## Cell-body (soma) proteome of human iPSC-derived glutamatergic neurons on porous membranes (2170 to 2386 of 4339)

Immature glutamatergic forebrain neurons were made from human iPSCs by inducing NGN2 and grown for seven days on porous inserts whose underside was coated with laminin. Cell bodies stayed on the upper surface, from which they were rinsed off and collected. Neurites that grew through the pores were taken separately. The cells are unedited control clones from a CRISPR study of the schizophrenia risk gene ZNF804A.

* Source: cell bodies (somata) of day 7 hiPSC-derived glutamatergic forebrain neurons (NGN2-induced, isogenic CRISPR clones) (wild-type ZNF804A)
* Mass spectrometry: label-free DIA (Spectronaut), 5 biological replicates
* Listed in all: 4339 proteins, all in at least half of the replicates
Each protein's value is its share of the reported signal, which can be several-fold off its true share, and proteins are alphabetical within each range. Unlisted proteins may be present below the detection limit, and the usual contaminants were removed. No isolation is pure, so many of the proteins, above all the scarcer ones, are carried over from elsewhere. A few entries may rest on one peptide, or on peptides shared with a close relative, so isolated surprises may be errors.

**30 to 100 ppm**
AP2-associated protein kinase 1 (AAK1): usual location: cell membrane and membrane; Acyl-coenzyme A thioesterase 1 (ACOT1): usual location: cytoplasm and cytosol; Long-chain-fatty-acid--CoA ligase 4 (ACSL4): usual location: mitochondrion and peroxisome; Beta-centractin (ACTR1B): usual location: cytoplasm and cytoskeleton; 1-acyl-sn-glycerol-3-phosphate acyltransferase alpha (AGPAT1): usual location: endoplasmic reticulum; Transcription factor Gibbin (AHDC1): usual location: nucleus and chromosome; A-kinase anchor protein 8-like (AKAP8L): usual location: nucleus and pml body; Alpha-1,3-glucosyltransferase (ALG8); Gamma-secretase subunit APH-1A (APH1A): usual location: endoplasmic reticulum and Golgi; ADP-ribosylation factor GTPase-activating protein 2 (ARFGAP2): usual location: cytoplasm and Golgi; Arfaptin-1 (ARFIP1): usual location: Golgi; Rho GTPase-activating protein 29 (ARHGAP29); PRA1 family protein 3 (ARL6IP5): usual location: endoplasmic reticulum and cell membrane.
Armadillo repeat-containing protein 8 (ARMC8): usual location: nucleus and cytoplasm; ATPase family AAA domain-containing protein 2B (ATAD2B): usual location: nucleus; Plasma membrane calcium-transporting ATPase 3 (ATP2B3): usual location: cell membrane and presynaptic cell membrane; Ataxin-2 (ATXN2); Zinc-alpha-2-glycoprotein (AZGP1): usual location: secreted; Tyrosine-protein kinase BAZ1B (BAZ1B): usual location: nucleus; 2-oxoisovalerate dehydrogenase subunit alpha, mitochondrial (BCKDHA): usual location: mitochondrion; Serine/threonine-protein kinase B-raf (BRAF): usual location: nucleus and cytoplasm; Bromodomain-containing protein 3 (BRD3): usual location: nucleus and chromosome; Ribosome biogenesis protein BRX1 homolog (BRIX1): usual location: nucleus and nucleolus; Carbonyl reductase [NADPH] 1 (CBR1): usual location: cytoplasm; Coiled-coil domain-containing protein 160 (CCDC160); Cdc42 effector protein 4 (CDC42EP4): usual location: endomembrane system and cytoplasm.
Charged multivesicular body protein 2a (CHMP2A): usual location: late endosome membrane and nucleus; Calcineurin B homologous protein 1 (CHP1): usual location: nucleus and cytoplasm; Coronin-2B (CORO2B): usual location: cytoplasm and cytoskeleton; Cyclic AMP-responsive element-binding protein 1 (CREB1): usual location: nucleus; Adapter molecule crk (CRK): usual location: cytoplasm and cell membrane; CTP synthase 2 (CTPS2); CYFIP-related Rac1 interactor B (CYRIB): usual location: membrane and mitochondrion; DCN1-like protein 5 (DCUN1D5): usual location: nucleus and cytoplasm; Derlin-1 (DERL1): usual location: endoplasmic reticulum; Disks large homolog 3 (DLG3); DNA methyltransferase 1-associated protein 1 (DMAP1): usual location: nucleus and cytoplasm; Mitochondrial import inner membrane translocase subunit TIM14 (DNAJC19): usual location: mitochondrion; DNA (cytosine-5)-methyltransferase 3A (DNMT3A): usual location: nucleus and chromosome.
Thymidylate kinase (DTYMK); Translation initiation factor eIF2B subunit epsilon (EIF2B5): usual location: cytoplasm and cytosol; ELMO domain-containing protein 2 (ELMOD2); Ectonucleoside triphosphate diphosphohydrolase 6 (ENTPD6): usual location: Golgi and secreted; EPM2A-interacting protein 1 (EPM2AIP1): usual location: endoplasmic reticulum; ELKS/Rab6-interacting/CAST family member 1 (ERC1); Exosome complex component RRP4 (EXOSC2): usual location: cytoplasm and nucleus; Protein FAM114A2 (FAM114A2); Protein FAM177A1 (FAM177A1); NADPH:adrenodoxin oxidoreductase, mitochondrial (FDXR): usual location: mitochondrion; Peptidyl-prolyl cis-trans isomerase FKBP8 (FKBP8): usual location: mitochondrion; Filamin-A (FLNA): usual location: cytoplasm and cell cortex; Formin-like protein 2 (FMNL2): usual location: cytoplasm.
Protein FRG1 (FRG1): usual location: nucleus and cajal body; Follistatin-related protein 1 (FSTL1): usual location: secreted; Gamma-aminobutyric acid type B receptor subunit 1 (GABBR1): usual location: cell membrane and postsynaptic cell membrane; Transcriptional repressor p66-beta (GATAD2B): usual location: nucleus and chromosome; Ganglioside-induced differentiation-associated protein 1-like 1 (GDAP1L1); Golgi to ER traffic protein 4 homolog (GET4): usual location: cytoplasm and cytosol; GDP-L-fucose synthase (GFUS); Guanine nucleotide-binding protein G(z) subunit alpha (GNAZ): usual location: membrane; Golgin subfamily A member 2 (GOLGA2): usual location: Golgi and endoplasmic reticulum; G patch domain-containing protein 8 (GPATCH8); Glycerophosphocholine phosphodiesterase GPCPD1 (GPCPD1): usual location: cytoplasm and cytosol; G-patch domain and KOW motifs-containing protein (GPKOW): usual location: nucleus; G protein-regulated inducer of neurite outgrowth 1 (GPRIN1): usual location: cell membrane and cell projection.
Gelsolin (GSN): usual location: cytoplasm and cytoskeleton; Glutathione S-transferase kappa 1 (GSTK1): usual location: peroxisome; General transcription factor IIH subunit 1 (GTF2H1): usual location: nucleus; General transcription factor 3C polypeptide 5 (GTF3C5): usual location: nucleus; Glycogen [starch] synthase, muscle (GYS1); HBS1-like protein (HBS1L): usual location: cytoplasm; HEAT repeat-containing protein 1 (HEATR1): usual location: nucleus and nucleolus; E3 ubiquitin-protein ligase HECTD1 (HECTD1); E3 ubiquitin-protein ligase HECW2 (HECW2): usual location: cytoplasm and cytoskeleton; Hypermethylated in cancer 2 protein (HIC2): usual location: nucleus; Protein HID1 (HID1): usual location: cytoplasm and Golgi; Adenosine 5'-monophosphoramidase HINT2 (HINT2): usual location: mitochondrion; Huntingtin-interacting protein 1 (HIP1): usual location: cytoplasm and nucleus.
Putative heat shock protein HSP 90-alpha A4 (HSP90AA4P): usual location: cytoplasm; Serine protease HTRA2, mitochondrial (HTRA2): usual location: mitochondrion and endoplasmic reticulum; Insulin-degrading enzyme (IDE): usual location: cytoplasm and cytosol; Isocitrate dehydrogenase [NAD] subunit alpha, mitochondrial (IDH3A): usual location: mitochondrion; Immunoglobulin superfamily member 3 (IGSF3): usual location: membrane; Integrin-linked kinase-associated serine/threonine phosphatase 2C (ILKAP): usual location: cytoplasm; KIF-binding protein (KIFBP): usual location: cytoplasm and cytoskeleton; Laminin subunit beta-1 (LAMB1): usual location: secreted and extracellular space; Leucine--tRNA ligase, mitochondrial (LARS2): usual location: mitochondrion; Galectin-3-binding protein (LGALS3BP): usual location: secreted and extracellular space; DNA ligase 3 (LIG3): usual location: mitochondrion and nucleus; Leucine-rich repeat and immunoglobulin-like domain-containing nogo receptor-interacting protein 1 (LINGO1): usual location: cell membrane; Endoplasmic reticulum junction formation protein lunapark (LNPK): usual location: endoplasmic reticulum.
Protein LSM14 homolog A (LSM14A): usual location: cytoplasm and p-body; Protein MAK16 homolog (MAK16): usual location: nucleus and nucleolus; Dual specificity mitogen-activated protein kinase kinase 4 (MAP2K4): usual location: cytoplasm and nucleus; Methyl-CpG-binding domain protein 3 (MBD3): usual location: nucleus and chromosome; DNA replication licensing factor MCM6 (MCM6): usual location: nucleus and chromosome; Methionine aminopeptidase 1 (METAP1): usual location: cytoplasm; Microfibrillar-associated protein 1 (MFAP1): usual location: nucleus; Alpha-1,6-mannosyl-glycoprotein 2-beta-N-acetylglucosaminyltransferase (MGAT2): usual location: Golgi; MOB kinase activator 1B (MOB1B/MOB1A): usual location: cytoplasm and nucleus; 3-mercaptopyruvate sulfurtransferase (MPST): usual location: cytoplasm and mitochondrion; Large ribosomal subunit protein uL22m (MRPL22): usual location: mitochondrion; Large ribosomal subunit protein uL23m (MRPL23): usual location: mitochondrion; Large ribosomal subunit protein mL46 (MRPL46): usual location: mitochondrion.
Large ribosomal subunit protein bL9m (MRPL9): usual location: mitochondrion; Small ribosomal subunit protein bS16m (MRPS16): usual location: mitochondrion; Ribosome-recycling factor, mitochondrial (MRRF): usual location: mitochondrion; Myb/SANT-like DNA-binding domain-containing protein 2 (MSANTD2); Metastasis-associated protein MTA1 (MTA1): usual location: nucleus and cytoplasm; Mitochondrial carrier homolog 1 (MTCH1): usual location: mitochondrion; Phosphatidylinositol-3,5-bisphosphate 3-phosphatase MTMR6 (MTMR6): usual location: cytoplasm and endoplasmic reticulum; Matrix-remodeling-associated protein 7 (MXRA7): usual location: membrane; Myelin transcription factor 1 (MYT1): usual location: nucleus; N-alpha-acetyltransferase 10 (NAA10): usual location: cytoplasm and nucleus; Nibrin (NBN): usual location: nucleus and chromosome; NADH dehydrogenase [ubiquinone] 1 subunit C2 (NDUFC2): usual location: mitochondrion; N-terminal EF-hand calcium-binding protein 2 (NECAB2): usual location: cytoplasm and cell projection.
Negative elongation factor B (NELFB): usual location: nucleus; MKI67 FHA domain-interacting nucleolar phosphoprotein (NIFK): usual location: nucleus and nucleolus; 60S ribosomal export protein NMD3 (NMD3): usual location: cytoplasm and nucleus; Nucleolar complex protein 2 homolog (NOC2L): usual location: nucleus and nucleoplasm; Neuronal pentraxin-2 (NPTX2): usual location: secreted; N-terminal Xaa-Pro-Lys N-methyltransferase 1 (NTMT1): usual location: nucleus; Cancer-related nucleoside-triphosphatase (NTPCR); ADP-sugar pyrophosphatase (NUDT5): usual location: nucleus; FMR1-interacting protein NUFIP2 (NUFIP2): usual location: nucleus and cytoplasm; Proteasomal ATPase-associated factor 1 (PAAF1); Phosphofurin acidic cluster sorting protein 1 (PACS1): usual location: Golgi; Ethanolamine-phosphate cytidylyltransferase (PCYT2); 28 kDa heat- and acid-stable phosphoprotein (PDAP1).
Phosducin-like protein 3 (PDCL3): usual location: cytoplasm and perinuclear region; Peflin (PEF1): usual location: cytoplasm and endoplasmic reticulum; Phosphatidylinositol 4-kinase alpha (PI4KA): usual location: cytoplasm and cell membrane; PILR alpha-associated neural protein (PIANP): usual location: membrane; E3 SUMO-protein ligase PIAS1 (PIAS1/PIAS2): usual location: nucleus and pml body; Lysosomal phospholipase A and acyltransferase (PLA2G15): usual location: lysosome and secreted; 1-phosphatidylinositol 4,5-bisphosphate phosphodiesterase gamma-1 (PLCG1): usual location: cell projection and lamellipodium; Plectin (PLEC): usual location: cytoplasm and cytoskeleton; Phosphomevalonate kinase (PMVK): usual location: cytoplasm and cytosol; DNA-directed RNA polymerases I and III subunit RPAC1 (POLR1C): usual location: nucleus and nucleolus; DNA-directed RNA polymerase II subunit RPB7 (POLR2G): usual location: nucleus; Protein phosphatase 1B (PPM1B): usual location: cytoplasm and cytosol; Protein phosphatase 1E (PPM1E): usual location: nucleus and cytoplasm.
Protein phosphatase 1 regulatory subunit 12A (PPP1R12A): usual location: cytoplasm and cytoskeleton; Neurabin-2 (PPP1R9B): usual location: cytoplasm and cytoskeleton; Serine/threonine-protein phosphatase 2A 56 kDa regulatory subunit delta isoform (PPP2R5D): usual location: cytoplasm and nucleus; Protein phosphatase 3 catalytic subunit alpha (PPP3CA): usual location: cytoplasm and cell membrane; Serine/threonine-protein phosphatase 6 regulatory subunit 2 (PPP6R2): usual location: cytoplasm; Guanine nucleotide-exchange factor SEC12 (PREB): usual location: endoplasmic reticulum and nucleus; cAMP-dependent protein kinase type I-alpha regulatory subunit (PRKAR1A): usual location: cell membrane; Serine/threonine-protein kinase PRP4 homolog (PRP4K): usual location: nucleus and chromosome; Protein PRRC1 (PRRC1): usual location: Golgi and cytoplasm; Protein PRRC2A (PRRC2A): usual location: cytoplasm and nucleus; Protein PRRC2B (PRRC2B); Proline-rich transmembrane protein 2 (PRRT2): usual location: cell membrane and presynaptic cell membrane; PH and SEC7 domain-containing protein 3 (PSD3): usual location: cell membrane and cell projection.
Proteasome activator complex subunit 4 (PSME4): usual location: cytoplasm and cytosol; Pumilio homolog 2 (PUM2): usual location: cytoplasm and cytoplasmic granule; Pseudouridylate synthase 7 homolog (PUS7): usual location: nucleus; Periodic tryptophan protein 1 homolog (PWP1): usual location: nucleus and nucleolus; Periodic tryptophan protein 2 homolog (PWP2): usual location: nucleus and nucleolus; Partner of Y14 and mago (PYM1): usual location: cytoplasm and nucleus; Queuosine 5'-phosphate N-glycosylase/hydrolase (QNG1); Rab3 GTPase-activating protein non-catalytic subunit (RAB3GAP2): usual location: cytoplasm and endoplasmic reticulum; Ankycorbin (RAI14): usual location: cytoplasm and cytoskeleton; Ran-binding protein 6 (RANBP6): usual location: cytoplasm and nucleus; Rap guanine nucleotide exchange factor 1 (RAPGEF1); Histone-binding protein RBBP7 (RBBP7): usual location: nucleus; Receptor expression-enhancing protein 1 (REEP1): usual location: membrane and mitochondrion.
RELA protein (RELA); Reticulon-4 receptor-like 2 (RTN4RL2): usual location: cell membrane and membrane raft; Protein S100-A13 (S100A13): usual location: cytoplasm and secreted; Secretogranin-3 (SCG3): usual location: cytoplasmic vesicle and secretory vesicle; Protein SEC13 homolog (SEC13): usual location: cytoplasmic vesicle and copii-coated vesicle membrane; Leucine-rich repeat protein SHOC-2 (SHOC2): usual location: cytoplasm and nucleus; Sigma non-opioid intracellular receptor 1 (SIGMAR1): usual location: nucleus and cytoplasmic vesicle; Stromal membrane-associated protein 1 (SMAP1): usual location: cell membrane; U4/U6.U5 small nuclear ribonucleoprotein 27 kDa protein (SNRNP27): usual location: nucleus; Sorting nexin-27 (SNX27): usual location: early endosome membrane and cytoplasm; Sorting nexin-4 (SNX4): usual location: early endosome membrane; Sorbin and SH3 domain-containing protein 1 (SORBS1): usual location: cell junction and adherens junction; SPRY domain-containing protein 4 (SPRYD4).
Squalene monooxygenase (SQLE): usual location: microsome membrane and endoplasmic reticulum; SRC kinase signaling inhibitor 1 (SRCIN1): usual location: cytoplasm and cytoskeleton; SLIT-ROBO Rho GTPase-activating protein 3 (SRGAP3); Serine/arginine-rich splicing factor 4 (SRSF4): usual location: nucleus; Cohesin subunit SA-2 (STAG2): usual location: nucleus and chromosome; Synaptogyrin-1 (SYNGR1): usual location: cytoplasmic vesicle and secretory vesicle; Phosphoinositide 5-phosphatase (SYNJ1); TBC1 domain family member 17 (TBC1D17): usual location: cytoplasmic vesicle and autophagosome; F-box-like/WD repeat-containing protein TBL1XR1 (TBL1XR1): usual location: nucleus; Testin (TES): usual location: cytoplasm and cell junction; Testis-expressed protein 10 (TEX10): usual location: nucleus and nucleoplasm; Transcription factor A, mitochondrial (TFAM): usual location: mitochondrion; Thrombospondin type-1 domain-containing protein 7A (THSD7A): usual location: cell membrane and cell projection.
THUMP domain-containing protein 1 (THUMPD1); Tight junction protein ZO-1 (TJP1); Transmembrane protein 65 (TMEM65): usual location: cell membrane and mitochondrion; Transportin-3 (TNPO3): usual location: nucleus and cytoplasm; Target of EGR1 protein 1 (TOE1): usual location: nucleus and nucleolus; TOM1-like protein 2 (TOM1L2); TOX high mobility group box family member 4 (TOX4): usual location: nucleus and chromosome; Tropomyosin alpha-4 chain (TPM4): usual location: cytoplasm and cytoskeleton; Translin (TSN): usual location: cytoplasm and nucleus; Ubiquitin-like modifier-activating enzyme 6 (UBA6); Ubiquitin-associated protein 2 (UBAP2): usual location: nucleus and chromosome; Ubiquitin-conjugating enzyme E2 Z (UBE2Z): usual location: cytoplasm and nucleus; Ubiquitin conjugation factor E4 B (UBE4B): usual location: cytoplasm and nucleus.
Protein unc-119 homolog B (UNC119B): usual location: cell projection and cilium; Uroporphyrinogen decarboxylase (UROD): usual location: cytoplasm and cytosol; Ubiquitin carboxyl-terminal hydrolase 39 (USP39): usual location: nucleus; WW domain-binding protein 2 (WBP2): usual location: cytoplasm and nucleus; Tyrosine--tRNA ligase, mitochondrial (YARS2): usual location: mitochondrion; Y-box-binding protein 3 (YBX3): usual location: cytoplasm and nucleus; Zinc finger C2HC domain-containing protein 1A (ZC2HC1A); Zinc finger CCCH domain-containing protein 11A (ZC3H11A): usual location: nucleus; Zinc finger protein 532 (ZNF532): usual location: nucleus.